== Homo sapiens HTRA3 Serine protease HTRA3 [P83110] ==

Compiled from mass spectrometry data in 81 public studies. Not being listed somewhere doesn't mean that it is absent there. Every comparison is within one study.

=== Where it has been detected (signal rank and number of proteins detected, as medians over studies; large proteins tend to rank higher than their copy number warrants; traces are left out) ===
- inner annulus fibrosus | no. 140 of 970 (1 study)
- NP/inner annulus fibrosus | no. 180 of 990 (1 study)
- intervertebral disc | no. 230 of 1400 (1 study)
- outer annulus fibrosus | no. 250 of 1500 (1 study)
- nucleus pulposus | no. 200 of 830 (1 study)
- iPSC-derived cardioids | no. 760 of 4600 (1 study)
- articular cartilage | no. 280 of 630 (3 studies, 180 to 1300)
- intervertebral disc (Homo sapiens with Mycobacterium tuberculosis) | no. 520 of 1400 (1 study)
- lentoid bodies | no. 1400 of 8700 (1 study)
- aortic valve | no. 960 of 3800 (1 study)
- iPSC-derived endothelial cells | no. 1300 of 6700 (1 study)
- gastric tumor stroma | no. 640 of 1500 (1 study)
- amniotic fluid | no. 730 of 1700 (2 studies, 720 to 730)
- placenta barrier model | no. 1800 of 7000 (1 study)
- brown adipocytes | no. 1200 of 3100 (1 study)
- pancreatic tumor stroma | no. 980 of 1900 (1 study)
- myotubes | no. 1700 of 4800 (1 study)
- gastric tumor tissue immune cells | no. 1000 of 1600 (1 study)
- urine | no. 1200 of 2200 (3 studies, 930 to 1400)
- cardiac organoids | no. 2000 of 5000 (2 studies, 1700 to 2300)
- blood outgrowth endothelial cells | no. 2700 of 8300 (1 study)
- endothelial colony forming cells | no. 2900 of 8300 (1 study)
- lung endothelial cells | no. 2900 of 8500 (1 study)
- cultured adipocytes | no. 2400 of 6000 (1 study)
- cardiac endothelial cells | no. 2900 of 8400 (1 study)
- pancreatic tumor | no. 2900 of 8200 (2 studies, 2900 to 3000)
- kidney endothelial cells | no. 3300 of 8500 (1 study)
- brain endothelial cells | no. 3400 of 8500 (1 study)
- articular chondrocytes | no. 3200 of 7200 (1 study)
- granulosa cells | no. 2700 of 4600 (2 studies, 1900 to 3500)
- dermal microvascular endothelial cells | no. 3300 of 6500 (1 study)
- neutrophils | no. 3200 of 5000 (1 study)
- lung tumor | no. 3900 of 6800 (2 studies, 3400 to 4300)
- cholangiocytes | no. 4100 of 7500 (1 study)
- SNU-387 cells | no. 3900 of 6300 (2 studies, 2500 to 5300)
- midbrain organoids | no. 3900 of 6300 (1 study)
- HUVEC | no. 4600 of 8500 (3 studies, 3500 to 6500)
- metastatic pancreatic ductal adenocarcinoma tumor | no. 4200 of 7000 (1 study)
- mesenchymal stem cells | no. 4100 of 6300 (1 study)
- pleura | no. 3900 of 5500 (1 study)
- lung | no. 5200 of 9800 (2 studies, 4500 to 5900)
- MDA-MB-231 cells | no. 4400 of 7200 (2 studies, 2800 to 6100)
- thoracic aorta | no. 4400 of 6800 (1 study)
- head and neck squamous cell carcinoma tumor | no. 5100 of 9200 (1 study)
- liver endothelial cells | no. 5000 of 8400 (1 study)
- Ishikawa cells | no. 4600 of 6800 (1 study)
- aortic endothelial cells | no. 5300 of 8600 (1 study)
- breast tumor | no. 4700 of 6700 (1 study)
- SUM159PT cells | no. 4900 of 7200 (1 study)
- THP-1 macrophages (Homo sapiens with Vaccinia virus) | no. 5000 of 7200 (1 study)
- iPSC-derived cardiomyocytes | no. 6800 of 11000 (1 study)
- colorectal tumor | no. 6900 of 10000 (1 study)

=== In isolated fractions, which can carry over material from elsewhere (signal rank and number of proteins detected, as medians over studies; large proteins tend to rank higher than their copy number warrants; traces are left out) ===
- amniotic fluid, extracellular vesicles | no. 250 of 3400 (3 studies, 170 to 260)
- iPSC-derived cardiac fibroblast matrix, decellularized extracellular matrix | no. 380 of 5700 (1 study)
- amniotic mesenchymal stem cells, culture medium | no. 260 of 970 (1 study)
- cardiac progenitor cells, extracellular vesicles | no. 290 of 1100 (1 study)
- trophectoderm stem cells, cell surface | no. 290 of 1000 (1 study)
- lung cancer cell lines, culture medium | no. 960 of 4100 (1 study)
- cancer-associated fibroblasts, culture medium | no. 1000 of 4100 (1 study)
- colorectal cancer cell lines, culture medium | no. 1200 of 4100 (1 study)

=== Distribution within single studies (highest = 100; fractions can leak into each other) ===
- ALL-PO cells 100, COG-LL-402h cells 71, Kasumi-10 cells 52, MHH-CALL-3 cells 52, down to MOLT-16 cells 3
- cancer-associated fibroblasts culture medium 100, colorectal cancer cell lines culture medium 84, lung cancer cell lines culture medium 72, pancreatic cancer cell lines culture medium 48
- gastric tumor stroma 100, gastric tumor tissue immune cells 49

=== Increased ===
- triple-negative breast tumor vs matched adjacent non-tumor tissue — surgically resected breast tissue from patients with triple-negative breast cancer — 5.3× (n=9)
- 3 µM Compound X (18 h) vs DMSO vehicle — primary human intrahepatic cholangiocytes grown in culture — 1.7× (n=3)
- embryoid body differentiation vs undifferentiated stem cells — embryoid bodies differentiated from human H9 embryonic stem cells vs human H9 embryonic stem cells — 1.5× (n=3)
- poliovirus (4 h) vs mock — polysomes isolated from human Huh7 cells — 2.8× (n=3)
- 10 mM FAC vs untreated — human Huh7 hepatoma cells — 2.7× (n=4)
- 10 mM FAC with copper vs untreated — human Huh7 hepatoma cells — 2.3× (n=4)
- Ngn2-induced neurons (18 days) vs hiPSCs — human hiPSC-derived Ngn2-induced neurons vs human hiPSCs — 7.9× (n=2)
- iPSC-derived endothelial cells (day 21) vs undifferentiated iPSCs — human iPSC-derived endothelial cells vs human induced pluripotent stem cells — quantified only in iEC (n=3)
- day 34 vs day 22 of differentiation — kidney organoids differentiated from human induced pluripotent stem cells — 3.1× (n=3)
- differentiation day 1 (24 h) vs proliferating myoblasts (day -1) — immortalized human KM155C25 skeletal muscle satellite cells — 1.5× (n=3)
- differentiation day 2 (48 h) vs proliferating myoblasts (day -1) — immortalized human KM155C25 skeletal muscle satellite cells — 1.8× (n=3)
- differentiation day 3 (72 h) vs proliferating myoblasts (day -1) — immortalized human KM155C25 skeletal muscle satellite cells — 2× (n=3)
- differentiation day 4 (96 h) vs proliferating myoblasts (day -1) — immortalized human KM155C25 skeletal muscle satellite cells — 2.1× (n=3)
- lung tumor vs normal tumor-adjacent tissue — lung tissue of non-small cell lung cancer patients — 2.6× (n=25)
- late-stage vs early-stage model — bioprinted 3D vascularized placenta barrier tissue models made from primary human trophoblasts and stroma cells — 3.1× (n=3)
- 10 µM TCBPA vs DMSO (8 days) — in vitro differentiated human SGBS adipocytes — 1.5× (n=4)

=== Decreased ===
- about 26 weeks vs about 20 weeks of gestation — albumin-depleted amniotic fluid from pregnant women — 1.9× (n=7)
- about 31-33 weeks vs about 20 weeks of gestation — albumin-depleted amniotic fluid from pregnant women — 2.3× (n=7)
- term vs second trimester gestation — extracellular vesicles isolated from human amniotic fluid — 16× (n=6)
- severe calcific aortic stenosis vs non-stenotic controls — aortic valve tissue from human patients — 3.1× (n=9)
- adipogenic differentiation (14 days) vs undifferentiated — human bone marrow-derived mesenchymal stromal cells expanded in culture — 5.5× (n=5)
- testosterone, follistatin and myokine cocktail combined vs untreated — human embryonic stem cell-derived skeletal muscle myotubes (GENEA016 line) differentiated in culture — 1.9× (n=3)
- iPSC 201B7 vs parental dermal fibroblasts — human induced pluripotent stem cells 201B7 vs human dermal fibroblasts HDF1388 in culture — quantified only in Fibroblasts (n=3)
- day 60 vs day 5 of maturation, cTnC D65A mutant — human iPSC-derived cardiomyocytes — quantified only in D65A day 5 (n=3)
- IGF1 supplementation vs none, day 3 of differentiation — primary human myotubes differentiated in culture from skeletal muscle myoblasts in serum-free medium — 1.7× (n=4)
- IGF1 supplementation vs none, day 5 of differentiation — primary human myotubes differentiated in culture from skeletal muscle myoblasts in serum-free medium — 1.5× (n=4)
- IGF1 supplementation vs none, day 7 of differentiation — primary human myotubes differentiated in culture from skeletal muscle myoblasts in serum-free medium — 1.7× (n=4)
- IGF1 supplementation vs none, day 8 of differentiation — primary human myotubes differentiated in culture from skeletal muscle myoblasts in serum-free medium — 1.9× (n=4); this study has 3 more such comparisons
- 10 µM TBBPS vs DMSO (4 days) — in vitro differentiated human SGBS adipocytes — 1.6× (n=4)

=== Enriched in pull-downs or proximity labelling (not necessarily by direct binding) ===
- guanidine-extracted ECM-enriched fraction vs tissue lysis buffer soluble fraction — engineered vascular tissues (fibrin-based 3D hydrogels) from primary human aortic smooth muscle cells, deglycosylated — 6.1× (n=7)

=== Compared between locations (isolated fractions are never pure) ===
- P1 subpopulation vs unfractionated bulk sEVs — Homo sapiens cardiac progenitor cells extracellular vesicles — 2.8× lower (n=4)
- P1 vs P2 subpopulation — small extracellular vesicles from human cardiac progenitor cell cultures, SEC-separated — 2.4× lower (n=4)
- stroma vs tumor epithelium — Homo sapiens — 5.2× higher (n=15)
- RS4;11 B-ALL cells vs EBV B lymphoblastoid cells — Homo sapiens cell surface — quantified only in RS4;11 (n=3)
- subacromial bursa vs supraspinatus tendon — Homo sapiens — 1.8× lower (n=7)